Title: Bacteroides thetaiotaomicron BT_4410, Heparinase II/III-like C-terminal domain-containing protein

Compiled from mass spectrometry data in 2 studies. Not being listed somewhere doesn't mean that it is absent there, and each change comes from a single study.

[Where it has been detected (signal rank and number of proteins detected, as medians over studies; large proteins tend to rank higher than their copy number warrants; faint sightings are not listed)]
* cultured cells (Bacteroides thetaiotaomicron with Agathobacter rectalis) | #960 of 2000 (1 study)
* cultured cells | #1100 of 2000 (1 study)

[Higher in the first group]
* mucin vs glucose as sole carbon source, in Bacteroides thetaiotaomicron VPI-5482 cultures in minimal medium: quantified only in Mucin (n=3)